**Lipidome of acetylated LDL-loaded mouse bone marrow-derived macrophages after TLR4 stimulation (1 to 260 of 521)**

Bone marrow-derived macrophages from male C57BL/6J mice were preloaded with acetylated LDL for 2 h and then stimulated with a TLR4 ligand, or mock-treated, for 48 h. TLR4 is the receptor for bacterial lipopolysaccharide and activates both MyD88- and TRIF-dependent inflammatory signalling. Macrophage activation through TLR4 is known to reprogram lipid metabolism toward lipid storage. Lipids were measured per cell by shotgun lipidomics.

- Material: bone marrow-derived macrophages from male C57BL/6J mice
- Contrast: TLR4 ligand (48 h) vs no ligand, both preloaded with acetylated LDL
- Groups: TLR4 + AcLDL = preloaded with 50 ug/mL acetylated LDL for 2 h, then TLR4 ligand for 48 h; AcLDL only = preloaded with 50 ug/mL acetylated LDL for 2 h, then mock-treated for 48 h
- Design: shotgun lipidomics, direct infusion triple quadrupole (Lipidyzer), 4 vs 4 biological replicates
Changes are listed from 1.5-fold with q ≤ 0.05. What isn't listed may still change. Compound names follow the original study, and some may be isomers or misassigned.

Of 707 compounds compared, 455 were higher and 66 lower in “TLR4 + AcLDL” than in “AcLDL only”.

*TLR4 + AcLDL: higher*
Name,Fold change
TG 18:2_28:0,63-fold
TG 14:1_34:2,59-fold
TG 12:0_34:2,54-fold
TG 18:2_30:1,52-fold
TG 16:1_34:3,41-fold
TG 14:1_34:1,37-fold
TG 18:1_30:1,36-fold
TG 18:2_34:3,36-fold
TG 16:1_32:2,36-fold
TG 18:1_28:0,36-fold
TG 16:0_30:1,35-fold
TG 12:0_32:0,35-fold
TG 12:0_36:3,34-fold
TG 20:4_34:3,34-fold
TG 18:3_34:2,33-fold
TG 12:0_34:1,33-fold
TG 12:0_36:4,33-fold
TG 16:0_28:0,32-fold
TG 20:5_34:2,32-fold
TG 16:1_36:4,32-fold
TG 18:3_36:4,30-fold
TG 18:3_36:3,28-fold
TG 18:2_36:5,28-fold
TG 14:1_36:3,28-fold
TG 14:0_34:3,27-fold
TG 16:1_32:1,26-fold
TG 18:2_34:4,26-fold
TG 20:4_32:2,26-fold
TG 16:1_36:3,25-fold
TG 14:1_32:0,25-fold
TG 20:5_34:1,25-fold
TG 16:1_34:2,24-fold
TG 18:2_36:4,24-fold
TG 18:2_32:2,23-fold
TG 18:1_34:3,23-fold
TG 18:1_34:4,23-fold
TG 16:0_34:3,22-fold
TG 16:0_34:4,22-fold
TG 22:6_34:3,22-fold
TG 20:4_32:1,21-fold
TG 20:5_32:0,20-fold
TG 14:0_36:4,19-fold
TG 18:2_32:1,19-fold
TG 18:1_36:5,19-fold
TG 18:3_34:1,19-fold
TG 20:4_36:3,19-fold
TG 20:3_34:3,18-fold
TG 14:1_36:2,18-fold
TG 20:4_34:2,18-fold
TG 14:0_32:2,18-fold
TG 20:4_36:4,18-fold
TG 20:3_36:4,18-fold
TG 18:2_34:2,17-fold
TG 18:2_38:6,17-fold
TG 18:3_32:0,17-fold
TG 16:0_36:5,17-fold
TG 22:6_32:2,17-fold
TG 18:2_36:3,17-fold
TG 16:1_38:6,16-fold
TG 16:1_30:0,16-fold
TG 18:1_36:4,16-fold
TG 16:1_34:1,16-fold
TG 20:4_38:6,16-fold
TG 20:4_30:0,16-fold
TG 18:1_32:2,15-fold
TG 16:0_36:4,15-fold
TG 22:6_36:4,15-fold
TG 20:3_32:2,15-fold
TG 12:0_36:2,15-fold
TG 17:0_34:3,15-fold
TG 14:0_32:1,14-fold
TG 18:3_36:2,14-fold
TG 22:6_32:1,14-fold
TG 20:3_32:1,14-fold
TG 16:0_32:2,14-fold
TG 18:0_30:1,14-fold
TG 16:1_38:5,13-fold
TG 14:0_36:3,13-fold
TG 14:0_34:2,13-fold
TG 20:3_34:2,13-fold
TG 16:1_36:2,13-fold
TG 20:2_34:3,13-fold
TG 18:2_30:0,13-fold
TG 22:6_34:2,13-fold
TG 18:1_32:1,13-fold
TG 15:0_34:3,13-fold
TG 18:1_38:6,12-fold
TG 16:1_40:7,12-fold
TG 20:0_32:4,12-fold
TG 20:5_34:0,12-fold
TG 16:1_32:0,12-fold
TG 18:1_36:3,12-fold
TG 18:0_28:0,12-fold
TG 20:4_34:1,12-fold
TG 15:0_36:4,11-fold
TG 22:6_36:3,11-fold
TG 20:4_38:5,11-fold
TG 18:1_34:2,11-fold
TG 20:3_36:3,11-fold
TG 18:2_34:1,11-fold
TG 18:2_40:8,11-fold
TG 16:0_40:8,11-fold
TG 18:2_38:5,11-fold
TG 18:3_34:0,11-fold
TG 16:0_39:1,11-fold
TG 16:0_36:3,11-fold
TG 22:5_34:3,11-fold
TG 16:0_38:6,10-fold
TG 14:0_38:6,10-fold
TG 17:0_36:4,10-fold
TG 18:2_39:1,10-fold
TG 17:0_32:2,10-fold
TG 18:1_39:1,10-fold
TG 16:1_38:4,10-fold
TG 22:6_30:0,10-fold
TG 18:2_29:0,9.9-fold
TG 16:0_32:1,9.9-fold
TG 18:1_40:8,9.9-fold
TG 15:0_32:1,9.7-fold
TG 18:2_40:7,9.6-fold
TG 14:1_34:3,9.6-fold
TG 20:3_30:0,9.6-fold
TG 18:2_31:1,9.5-fold
TG 22:6_38:6,9.4-fold
TG 18:0_34:3,9.3-fold
TG 12:0_36:1,9-fold
TG 16:1_33:2,8.9-fold
TG 16:0_37:0,8.8-fold
TG 16:0_34:2,8.8-fold
TG 14:0_38:5,8.8-fold
TG 16:1_40:6,8.8-fold
TG 15:0_34:2,8.7-fold
TG 20:3_34:1,8.7-fold
TG 22:6_34:1,8.7-fold
TG 16:1_35:2,8.7-fold
TG 17:0_36:3,8.7-fold
TG 15:0_36:3,8.6-fold
TG 20:4_38:4,8.5-fold
TG 16:1_38:3,8.5-fold
TG 20:4_32:0,8.4-fold
TG 22:5_32:2,8.3-fold
TG 18:2_32:0,8.3-fold
TG 22:4_34:3,8.3-fold
TG 15:0_32:2,8.3-fold
TG 18:1_30:0,8.2-fold
TG 18:2_36:2,8.2-fold
TG 14:0_34:1,8.1-fold
TG 18:1_37:0,8.1-fold
TG 14:0_30:0,8.1-fold
TG 18:2_33:2,8-fold
TG 22:5_32:1,8-fold
TG 17:0_32:1,8-fold
TG 20:5_36:1,8-fold

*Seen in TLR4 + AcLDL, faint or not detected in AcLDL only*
Metabolite,Replicates detected
TG 18:2_30:2,4/4
TG 18:1_30:2,4/4
TG 16:0_28:1,4/4
TG 18:2_28:1,4/4
TG 18:2_26:0,4/4
TG 16:0_28:2,4/4
TG 18:1_26:0,4/4
TG 18:1_28:1,4/4
TG 16:0_26:0,4/4
TG 18:2_32:3,4/4
TG 18:2_28:2,4/4
TG 16:0_30:3,4/4
TG 18:1_28:2,4/4
TG 18:1_32:3,4/4
TG 18:0_30:2,4/4
PC 16:0/14:1,4/4
TG 16:1_30:1,4/4
TG 12:0_32:1,4/4
TG 12:0_34:0,4/4
TG 20:4_28:0,4/4
TG 16:0_32:4,4/4
TG 16:1_28:0,4/4
TG 16:1_30:2,4/4
TG 20:5_36:4,4/4
TG 18:2_30:3,4/4
TG 18:0_32:3,4/4
TG 20:4_30:1,4/4
TG 18:1_30:3,4/4
TG 18:2_26:1,4/4
TG 14:1_32:1,4/4
TG 16:0_26:1,4/4
TG 12:0_34:3,4/4
TG 14:0_30:1,4/4
TG 20:5_32:1,4/4
TG 22:6_30:1,4/4
TG 16:1_36:5,4/4
TG 12:0_32:2,4/4
TG 20:4_30:2,4/4
TG 14:0_30:2,4/4
TG 20:4_36:5,4/4
TG 18:1_26:1,4/4

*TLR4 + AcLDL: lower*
Molecule,Fold change
PE P-16:0/16:0,4.7-fold
PE P-18:0/16:0,4.6-fold
PE P-18:1/16:0,4-fold
PE P-18:2/20:4,3.3-fold
PE 16:0/14:0,2.9-fold
PE O-16:0/22:4,2.9-fold
PE 18:2/22:4,2.9-fold
PE 18:2/22:6,2.8-fold
PE 16:0/16:0,2.7-fold
CE 22:4,2.7-fold
PE P-18:1/22:4,2.6-fold
LPC 20:4,2.5-fold
PE 16:0/22:6,2.5-fold
PE O-18:0/16:0,2.5-fold
PE P-16:0/22:4,2.4-fold
PC 18:2/22:4,2.4-fold
PE P-18:2/18:2,2.2-fold
PE P-18:2/22:6,2.2-fold
Hex2Cer 24:0,2-fold
LPC 18:1,2-fold
LPC 18:0,2-fold
LPC 16:0,1.9-fold
PC 18:2/22:5,1.9-fold
PC 18:0/14:0,1.9-fold
CE 20:4,1.9-fold
PE P-18:1/20:4,1.9-fold
PE P-18:0/22:4,1.9-fold
PE O-16:0/20:4,1.9-fold
PC 18:2/20:4,1.9-fold
PE P-16:0/20:4,1.9-fold
PC 16:0/22:4,1.8-fold
PC 18:2/20:2,1.8-fold
PE 16:0/22:4,1.8-fold
PE 18:1/22:6,1.8-fold
SM 18:1;O2/24:1,1.8-fold
LPC 18:2,1.8-fold
FA 22:6,1.8-fold
HexCer with a 26:1 acyl chain,1.7-fold
PC 16:0/20:4,1.7-fold
PE O-16:0/22:6,1.7-fold
PE 18:0/18:0,1.7-fold
PE P-16:0/22:2,1.7-fold
PE P-18:1/18:1,1.7-fold
PE P-18:1/22:6,1.7-fold
FA 22:4,1.7-fold
PE 18:0/16:0,1.7-fold
PE 16:0/20:2,1.7-fold
PC 18:2/20:3,1.7-fold
PE P-16:0/22:6,1.7-fold
SM 18:1;O2/14:0,1.6-fold
CE 20:2,1.6-fold
PC 16:0/14:0,1.6-fold
PE O-18:0/22:6,1.6-fold
SM 18:1;O2/24:0,1.6-fold
FA 20:4,1.6-fold
PC 18:1/20:4,1.6-fold
PC 18:2/18:2,1.6-fold
SM 18:1;O2/22:1,1.6-fold
PE P-18:1/20:2,1.6-fold
PE P-18:1/16:1,1.6-fold
PE O-18:0/22:4,1.6-fold
LPE 18:0,1.5-fold
SM 18:1;O2/26:1,1.5-fold
PE 18:2/18:2,1.5-fold
PC 18:1/22:4,1.5-fold

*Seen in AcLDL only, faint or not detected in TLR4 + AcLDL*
Name,Replicates detected
PC 18:0/20:0,4/4

Triacylglycerols rise sharply, many by 25- to 63-fold, and a number are detected only after stimulation, consistent with lipid droplet build-up. The decreases fall broadly on plasmalogen and ether phosphatidylethanolamines, lysophosphatidylcholines and arachidonate- and adrenate-containing cholesteryl esters (CE 20:4, CE 22:4).